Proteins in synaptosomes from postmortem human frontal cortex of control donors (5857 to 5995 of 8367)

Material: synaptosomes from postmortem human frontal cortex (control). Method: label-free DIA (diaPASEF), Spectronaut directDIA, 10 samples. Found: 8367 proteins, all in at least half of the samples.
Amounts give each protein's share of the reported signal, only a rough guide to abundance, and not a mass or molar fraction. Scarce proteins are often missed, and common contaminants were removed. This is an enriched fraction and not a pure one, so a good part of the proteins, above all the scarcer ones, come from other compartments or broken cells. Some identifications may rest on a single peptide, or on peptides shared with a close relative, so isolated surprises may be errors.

{"Gene": "RNF114", "Protein name": "E3 ubiquitin-protein ligase RNF114", "Amount (ppm)": 7, "Detected in": "10/10"}
{"Gene": "FN1", "Protein name": "Fibronectin", "Amount (ppm)": 7, "Detected in": "10/10"}
{"Gene": "SGSM2", "Protein name": "Small G protein signaling modulator 2", "Amount (ppm)": 7, "Detected in": "10/10"}
{"Gene": "CIAO2A", "Protein name": "Cytosolic iron-sulfur assembly component 2A", "Amount (ppm)": 7, "Detected in": "8/10"}
{"Gene": "PEX1", "Protein name": "Peroxisomal ATPase PEX1", "Amount (ppm)": 7, "Detected in": "10/10"}
{"Gene": "PCDHA6/PCDHA9/PCDHA8/…", "Protein name": "Protocadherin alpha-6", "Amount (ppm)": 7, "Detected in": "10/10"}
{"Gene": "AKTIP", "Protein name": "AKT-interacting protein", "Amount (ppm)": 7, "Detected in": "10/10"}
{"Gene": "NAA20", "Protein name": "N-alpha-acetyltransferase 20", "Amount (ppm)": 7, "Detected in": "9/10"}
{"Gene": "DIPK1A", "Protein name": "Divergent protein kinase domain 1A", "Amount (ppm)": 6.9, "Detected in": "10/10"}
{"Gene": "NPTX2", "Protein name": "Neuronal pentraxin-2", "Amount (ppm)": 6.9, "Detected in": "10/10"}
{"Gene": "MAN1A2", "Protein name": "Mannosyl-oligosaccharide 1,2-alpha-mannosidase IB", "Amount (ppm)": 6.9, "Detected in": "10/10"}
{"Gene": "FAIM", "Protein name": "Fas apoptotic inhibitory molecule 1", "Amount (ppm)": 6.9, "Detected in": "8/10"}
{"Gene": "DRP2", "Protein name": "Dystrophin-related protein 2", "Amount (ppm)": 6.9, "Detected in": "8/10"}
{"Gene": "CNPY4", "Protein name": "Protein canopy homolog 4", "Amount (ppm)": 6.9, "Detected in": "10/10"}
{"Gene": "TMEM121B", "Protein name": "Transmembrane protein 121B", "Amount (ppm)": 6.9, "Detected in": "10/10"}
{"Gene": "ACOT2", "Protein name": "Acyl-coenzyme A thioesterase 2, mitochondrial", "Amount (ppm)": 6.9, "Detected in": "7/10"}
{"Gene": "FCGR3A", "Protein name": "Low affinity immunoglobulin gamma Fc region receptor III-A", "Amount (ppm)": 6.9, "Detected in": "9/10"}
{"Gene": "RTP1", "Protein name": "Receptor-transporting protein 1", "Amount (ppm)": 6.9, "Detected in": "10/10"}
{"Gene": "PPP4C", "Protein name": "Serine/threonine-protein phosphatase 4 catalytic subunit", "Amount (ppm)": 6.9, "Detected in": "10/10"}
{"Gene": "SEMA4B", "Protein name": "Semaphorin-4B", "Amount (ppm)": 6.9, "Detected in": "10/10"}
{"Gene": "FAM120B", "Protein name": "Constitutive coactivator of peroxisome proliferator-activated receptor gamma", "Amount (ppm)": 6.9, "Detected in": "10/10"}
{"Gene": "SUGP2", "Protein name": "SURP and G-patch domain-containing protein 2", "Amount (ppm)": 6.9, "Detected in": "10/10"}
{"Gene": "PEX13", "Protein name": "Peroxisomal membrane protein PEX13", "Amount (ppm)": 6.9, "Detected in": "10/10"}
{"Gene": "AMBP", "Protein name": "Protein AMBP", "Amount (ppm)": 6.9, "Detected in": "10/10"}
{"Gene": "POMT1", "Protein name": "Protein O-mannosyl-transferase 1", "Amount (ppm)": 6.9, "Detected in": "7/10"}
{"Gene": "CAD", "Protein name": "Multifunctional protein CAD", "Amount (ppm)": 6.9, "Detected in": "10/10"}
{"Gene": "PTPN6", "Protein name": "Tyrosine-protein phosphatase non-receptor type 6", "Amount (ppm)": 6.9, "Detected in": "10/10"}
{"Gene": "LRRC20", "Protein name": "Leucine-rich repeat-containing protein 20", "Amount (ppm)": 6.9, "Detected in": "10/10"}
{"Gene": "ARMC9", "Protein name": "LisH domain-containing protein ARMC9", "Amount (ppm)": 6.9, "Detected in": "10/10"}
{"Gene": "ADRA2A", "Protein name": "Alpha-2A adrenergic receptor", "Amount (ppm)": 6.9, "Detected in": "10/10"}
{"Gene": "ACIN1", "Protein name": "Apoptotic chromatin condensation inducer in the nucleus", "Amount (ppm)": 6.9, "Detected in": "10/10"}
{"Gene": "COQ8B", "Protein name": "Atypical kinase COQ8B, mitochondrial", "Amount (ppm)": 6.9, "Detected in": "10/10"}
{"Gene": "FAM124A", "Protein name": "Protein FAM124A", "Amount (ppm)": 6.9, "Detected in": "10/10"}
{"Gene": "POP7", "Protein name": "Ribonuclease P protein subunit p20", "Amount (ppm)": 6.9, "Detected in": "10/10"}
{"Gene": "KIRREL3", "Protein name": "Kin of IRRE-like protein 3", "Amount (ppm)": 6.9, "Detected in": "10/10"}
{"Gene": "MOB3A", "Protein name": "MOB kinase activator 3A", "Amount (ppm)": 6.9, "Detected in": "10/10"}
{"Gene": "AAMDC", "Protein name": "Mth938 domain-containing protein", "Amount (ppm)": 6.9, "Detected in": "10/10"}
{"Gene": "SH3D19", "Protein name": "SH3 domain-containing protein 19", "Amount (ppm)": 6.8, "Detected in": "10/10"}
{"Gene": "LHFPL4", "Protein name": "LHFPL tetraspan subfamily member 4 protein", "Amount (ppm)": 6.8, "Detected in": "10/10"}
{"Gene": "ZNF428", "Protein name": "Zinc finger protein 428", "Amount (ppm)": 6.8, "Detected in": "10/10"}
{"Gene": "SPAG7", "Protein name": "Sperm-associated antigen 7", "Amount (ppm)": 6.8, "Detected in": "10/10"}
{"Gene": "PLOD1", "Protein name": "Procollagen-lysine,2-oxoglutarate 5-dioxygenase 1", "Amount (ppm)": 6.8, "Detected in": "10/10"}
{"Gene": "PKN1", "Protein name": "Serine/threonine-protein kinase N1", "Amount (ppm)": 6.8, "Detected in": "10/10"}
{"Gene": "VAMP5", "Protein name": "Vesicle-associated membrane protein 5", "Amount (ppm)": 6.8, "Detected in": "9/10"}
{"Gene": "GSG1L", "Protein name": "Germ cell-specific gene 1-like protein", "Amount (ppm)": 6.8, "Detected in": "9/10"}
{"Gene": "MPDZ", "Protein name": "Multiple PDZ domain protein", "Amount (ppm)": 6.8, "Detected in": "10/10"}
{"Gene": "CNDP1", "Protein name": "Beta-Ala-His dipeptidase", "Amount (ppm)": 6.8, "Detected in": "9/10"}
{"Gene": "GCC2", "Protein name": "GRIP and coiled-coil domain-containing protein 2", "Amount (ppm)": 6.8, "Detected in": "10/10"}
{"Gene": "RAB28", "Protein name": "Ras-related protein Rab-28", "Amount (ppm)": 6.8, "Detected in": "10/10"}
{"Gene": "MAN2B2", "Protein name": "Epididymis-specific alpha-mannosidase", "Amount (ppm)": 6.8, "Detected in": "10/10"}
{"Gene": "MYCBP2", "Protein name": "E3 ubiquitin-protein ligase MYCBP2", "Amount (ppm)": 6.8, "Detected in": "10/10"}
{"Gene": "ITGA2", "Protein name": "Integrin alpha-2", "Amount (ppm)": 6.8, "Detected in": "10/10"}
{"Gene": "SDK2", "Protein name": "Protein sidekick-2", "Amount (ppm)": 6.8, "Detected in": "10/10"}
{"Gene": "KCNJ9", "Protein name": "G protein-activated inward rectifier potassium channel 3", "Amount (ppm)": 6.8, "Detected in": "10/10"}
{"Gene": "IPO4", "Protein name": "Importin-4", "Amount (ppm)": 6.8, "Detected in": "10/10"}
{"Gene": "SMC3", "Protein name": "Structural maintenance of chromosomes protein 3", "Amount (ppm)": 6.8, "Detected in": "10/10"}
{"Gene": "NADSYN1", "Protein name": "Glutamine-dependent NAD(+) synthetase", "Amount (ppm)": 6.8, "Detected in": "10/10"}
{"Gene": "SYT4", "Protein name": "Synaptotagmin-4", "Amount (ppm)": 6.8, "Detected in": "10/10"}
{"Gene": "SNX8", "Protein name": "Sorting nexin-8", "Amount (ppm)": 6.8, "Detected in": "10/10"}
{"Gene": "CHML", "Protein name": "Rab proteins geranylgeranyltransferase component A 2", "Amount (ppm)": 6.8, "Detected in": "10/10"}
{"Gene": "PDLIM1", "Protein name": "PDZ and LIM domain protein 1", "Amount (ppm)": 6.8, "Detected in": "10/10"}
{"Gene": "COLGALT1", "Protein name": "Procollagen galactosyltransferase 1", "Amount (ppm)": 6.8, "Detected in": "10/10"}
{"Gene": "CFB", "Protein name": "Complement factor B", "Amount (ppm)": 6.8, "Detected in": "10/10"}
{"Gene": "IK", "Protein name": "Protein Red", "Amount (ppm)": 6.7, "Detected in": "10/10"}
{"Gene": "MAPK8IP2", "Protein name": "C-Jun-amino-terminal kinase-interacting protein 2", "Amount (ppm)": 6.7, "Detected in": "10/10"}
{"Gene": "AKR7A3", "Protein name": "Aldo-keto reductase family 7 member A3", "Amount (ppm)": 6.7, "Detected in": "10/10"}
{"Gene": "PDCD2L", "Protein name": "Programmed cell death protein 2-like", "Amount (ppm)": 6.7, "Detected in": "6/10"}
{"Gene": "MRPS21", "Protein name": "Small ribosomal subunit protein bS21m", "Amount (ppm)": 6.7, "Detected in": "10/10"}
{"Gene": "CYSTM1", "Protein name": "Cysteine-rich and transmembrane domain-containing protein 1", "Amount (ppm)": 6.7, "Detected in": "10/10"}
{"Gene": "FBXW5", "Protein name": "F-box/WD repeat-containing protein 5", "Amount (ppm)": 6.7, "Detected in": "10/10"}
{"Gene": "RBP7", "Protein name": "Retinoid-binding protein 7", "Amount (ppm)": 6.7, "Detected in": "10/10"}
{"Gene": "WSB2", "Protein name": "WD repeat and SOCS box-containing protein 2", "Amount (ppm)": 6.7, "Detected in": "10/10"}
{"Gene": "THBS1", "Protein name": "Thrombospondin-1", "Amount (ppm)": 6.7, "Detected in": "10/10"}
{"Gene": "GSTM4", "Protein name": "Glutathione S-transferase Mu 4", "Amount (ppm)": 6.7, "Detected in": "10/10"}
{"Gene": "SLC38A7", "Protein name": "Sodium-coupled neutral amino acid transporter 7", "Amount (ppm)": 6.7, "Detected in": "10/10"}
{"Gene": "PCBP4", "Protein name": "Poly(rC)-binding protein 4", "Amount (ppm)": 6.7, "Detected in": "9/10"}
{"Gene": "PTPN1", "Protein name": "Tyrosine-protein phosphatase non-receptor type 1", "Amount (ppm)": 6.7, "Detected in": "10/10"}
{"Gene": "URM1", "Protein name": "Ubiquitin-related modifier 1", "Amount (ppm)": 6.7, "Detected in": "10/10"}
{"Gene": "ADH1B", "Protein name": "All-trans-retinol dehydrogenase [NAD(+)] ADH1B", "Amount (ppm)": 6.7, "Detected in": "9/10"}
{"Gene": "KPNA2", "Protein name": "Importin subunit alpha-1", "Amount (ppm)": 6.7, "Detected in": "10/10"}
{"Gene": "PUM2", "Protein name": "Pumilio homolog 2", "Amount (ppm)": 6.7, "Detected in": "10/10"}
{"Gene": "RAB5IF", "Protein name": "GEL complex subunit OPTI", "Amount (ppm)": 6.7, "Detected in": "8/10"}
{"Gene": "SIAH1", "Protein name": "E3 ubiquitin-protein ligase SIAH1", "Amount (ppm)": 6.7, "Detected in": "10/10"}
{"Gene": "RANBP10", "Protein name": "Ran-binding protein 10", "Amount (ppm)": 6.7, "Detected in": "10/10"}
{"Gene": "FOCAD", "Protein name": "Focadhesin", "Amount (ppm)": 6.7, "Detected in": "10/10"}
{"Gene": "ACOX2", "Protein name": "Peroxisomal acyl-coenzyme A oxidase 2", "Amount (ppm)": 6.7, "Detected in": "10/10"}
{"Gene": "COPE", "Protein name": "Coatomer subunit epsilon", "Amount (ppm)": 6.7, "Detected in": "10/10"}
{"Gene": "ZNF622", "Protein name": "Cytoplasmic 60S subunit biogenesis factor ZNF622", "Amount (ppm)": 6.7, "Detected in": "10/10"}
{"Gene": "CACNA1E", "Protein name": "Voltage-dependent R-type calcium channel subunit alpha-1E", "Amount (ppm)": 6.7, "Detected in": "10/10"}
{"Gene": "EIF2AK4", "Protein name": "eIF-2-alpha kinase GCN2", "Amount (ppm)": 6.7, "Detected in": "10/10"}
{"Gene": "KLHDC9", "Protein name": "Kelch domain-containing protein 9", "Amount (ppm)": 6.7, "Detected in": "10/10"}
{"Gene": "FHIT", "Protein name": "Bis(5'-adenosyl)-triphosphatase", "Amount (ppm)": 6.7, "Detected in": "10/10"}
{"Gene": "USP35", "Protein name": "Ubiquitin carboxyl-terminal hydrolase 35", "Amount (ppm)": 6.7, "Detected in": "10/10"}
{"Gene": "BBS2", "Protein name": "BBSome complex member BBS2", "Amount (ppm)": 6.7, "Detected in": "10/10"}
{"Gene": "GGT1", "Protein name": "Glutathione hydrolase 1 proenzyme", "Amount (ppm)": 6.7, "Detected in": "10/10"}
{"Gene": "TRMT61B", "Protein name": "tRNA (adenine(58)-N(1))-methyltransferase, mitochondrial", "Amount (ppm)": 6.6, "Detected in": "10/10"}
{"Gene": "LUM", "Protein name": "Lumican", "Amount (ppm)": 6.6, "Detected in": "9/10"}
{"Gene": "KIFC2", "Protein name": "Kinesin-like protein KIFC2", "Amount (ppm)": 6.6, "Detected in": "10/10"}
{"Gene": "NOP10", "Protein name": "H/ACA ribonucleoprotein complex subunit 3", "Amount (ppm)": 6.6, "Detected in": "10/10"}
{"Gene": "MANBAL", "Protein name": "Protein MANBAL", "Amount (ppm)": 6.6, "Detected in": "10/10"}
{"Gene": "IGF2R", "Protein name": "Cation-independent mannose-6-phosphate receptor", "Amount (ppm)": 6.6, "Detected in": "10/10"}
{"Gene": "C12orf57", "Protein name": "Protein C10", "Amount (ppm)": 6.6, "Detected in": "10/10"}
{"Gene": "TMEM248", "Protein name": "Transmembrane protein 248", "Amount (ppm)": 6.6, "Detected in": "9/10"}
{"Gene": "BACE1", "Protein name": "Beta-secretase 1", "Amount (ppm)": 6.6, "Detected in": "10/10"}
{"Gene": "COMMD8", "Protein name": "COMM domain-containing protein 8", "Amount (ppm)": 6.6, "Detected in": "10/10"}
{"Gene": "SERPIND1", "Protein name": "Heparin cofactor 2", "Amount (ppm)": 6.6, "Detected in": "7/10"}
{"Gene": "PRPF31", "Protein name": "U4/U6 small nuclear ribonucleoprotein Prp31", "Amount (ppm)": 6.6, "Detected in": "9/10"}
{"Gene": "LANCL3", "Protein name": "LanC-like protein 3", "Amount (ppm)": 6.6, "Detected in": "10/10"}
{"Gene": "NMNAT2", "Protein name": "Nicotinamide/nicotinic acid mononucleotide adenylyltransferase 2", "Amount (ppm)": 6.6, "Detected in": "10/10"}
{"Gene": "TTC21B", "Protein name": "Tetratricopeptide repeat protein 21B", "Amount (ppm)": 6.6, "Detected in": "10/10"}
{"Gene": "DYM", "Protein name": "Dymeclin", "Amount (ppm)": 6.6, "Detected in": "10/10"}
{"Gene": "STING1", "Protein name": "Stimulator of interferon genes protein", "Amount (ppm)": 6.6, "Detected in": "10/10"}
{"Gene": "ZCCHC14", "Protein name": "Zinc finger CCHC domain-containing protein 14", "Amount (ppm)": 6.6, "Detected in": "7/10"}
{"Gene": "CFAP410", "Protein name": "Cilia- and flagella-associated protein 410", "Amount (ppm)": 6.6, "Detected in": "10/10"}
{"Gene": "ANKRD54", "Protein name": "Ankyrin repeat domain-containing protein 54", "Amount (ppm)": 6.6, "Detected in": "10/10"}
{"Gene": "TMEM222", "Protein name": "Transmembrane protein 222", "Amount (ppm)": 6.6, "Detected in": "10/10"}
{"Gene": "PTP4A3", "Protein name": "Protein tyrosine phosphatase type IVA 3", "Amount (ppm)": 6.6, "Detected in": "10/10"}
{"Gene": "PRPF4", "Protein name": "U4/U6 small nuclear ribonucleoprotein Prp4", "Amount (ppm)": 6.6, "Detected in": "10/10"}
{"Gene": "MAGED4", "Protein name": "Melanoma-associated antigen D4", "Amount (ppm)": 6.6, "Detected in": "10/10"}
{"Gene": "PRRC2A", "Protein name": "Protein PRRC2A", "Amount (ppm)": 6.6, "Detected in": "10/10"}
{"Gene": "RAMP1", "Protein name": "Receptor activity-modifying protein 1", "Amount (ppm)": 6.6, "Detected in": "6/10"}
{"Gene": "HK2", "Protein name": "Hexokinase-2", "Amount (ppm)": 6.6, "Detected in": "10/10"}
{"Gene": "C6orf89", "Protein name": "Bombesin receptor-activated protein C6orf89", "Amount (ppm)": 6.6, "Detected in": "10/10"}
{"Gene": "BLOC1S5", "Protein name": "Biogenesis of lysosome-related organelles complex 1 subunit 5", "Amount (ppm)": 6.6, "Detected in": "10/10"}
{"Gene": "PPBP", "Protein name": "Platelet basic protein", "Amount (ppm)": 6.6, "Detected in": "8/10"}
{"Gene": "CHTOP", "Protein name": "Chromatin target of PRMT1 protein", "Amount (ppm)": 6.6, "Detected in": "10/10"}
{"Gene": "C11orf98", "Protein name": "Uncharacterized protein C11orf98", "Amount (ppm)": 6.6, "Detected in": "10/10"}
{"Gene": "ARHGEF18", "Protein name": "Rho guanine nucleotide exchange factor 18", "Amount (ppm)": 6.6, "Detected in": "10/10"}
{"Gene": "MYCL", "Protein name": "Protein L-Myc", "Amount (ppm)": 6.6, "Detected in": "7/10"}
{"Gene": "TCEAL4", "Protein name": "Transcription elongation factor A protein-like 4", "Amount (ppm)": 6.6, "Detected in": "9/10"}
{"Gene": "LENG9", "Protein name": "Leukocyte receptor cluster member 9", "Amount (ppm)": 6.6, "Detected in": "8/10"}
{"Gene": "ZFYVE26", "Protein name": "Zinc finger FYVE domain-containing protein 26", "Amount (ppm)": 6.6, "Detected in": "10/10"}
{"Gene": "USF1", "Protein name": "Upstream stimulatory factor 1", "Amount (ppm)": 6.6, "Detected in": "10/10"}
{"Gene": "PNMA2", "Protein name": "Paraneoplastic antigen Ma2", "Amount (ppm)": 6.6, "Detected in": "10/10"}
{"Gene": "PHF14", "Protein name": "PHD finger protein 14", "Amount (ppm)": 6.6, "Detected in": "10/10"}
{"Gene": "TMEM59L", "Protein name": "Transmembrane protein 59-like", "Amount (ppm)": 6.6, "Detected in": "10/10"}
{"Gene": "MAP3K7", "Protein name": "Mitogen-activated protein kinase kinase kinase 7", "Amount (ppm)": 6.6, "Detected in": "10/10"}
{"Gene": "FAM110B", "Protein name": "Protein FAM110B", "Amount (ppm)": 6.6, "Detected in": "10/10"}
{"Gene": "DMAC1", "Protein name": "Distal membrane-arm assembly complex protein 1", "Amount (ppm)": 6.6, "Detected in": "8/10"}